Chlamydomonas reinhardtii anthranilate synthase (CHLRE_06g306601v5)

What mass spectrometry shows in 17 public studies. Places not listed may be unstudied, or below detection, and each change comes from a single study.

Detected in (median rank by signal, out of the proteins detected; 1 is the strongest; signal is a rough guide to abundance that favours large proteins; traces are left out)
cultured cells; #720 of 2300 (15 studies, middle half 580 to 830)

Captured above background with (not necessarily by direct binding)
HA-tagged uL5 pull-down (chloramphenicol) vs untagged control pull-down, in anti-HA pull-downs from Chlamydomonas reinhardtii cells: 13× (n=3)
HA-tagged uS3 pull-down (chloramphenicol) vs wild-type untagged control pull-down, in anti-HA pull-downs from Chlamydomonas reinhardtii cells: 15× (n=3)
uL5c-HA pull-down vs untagged control, both at 25 °C, in anti-HA pull-downs of plastid ribosomes (uL5c-HA) from Chlamydomonas reinhardtii CC-1690 cells vs anti-HA pull-downs from Chlamydomonas reinhardtii CC-1690 cells without HA-tagged protein: 33× (n=3)
uL5c-HA pull-down vs untagged control, both after 15 min at 40 °C, in anti-HA pull-downs of plastid ribosomes (uL5c-HA) from Chlamydomonas reinhardtii CC-1690 cells vs anti-HA pull-downs from Chlamydomonas reinhardtii CC-1690 cells without HA-tagged protein: 7.2× (n=3)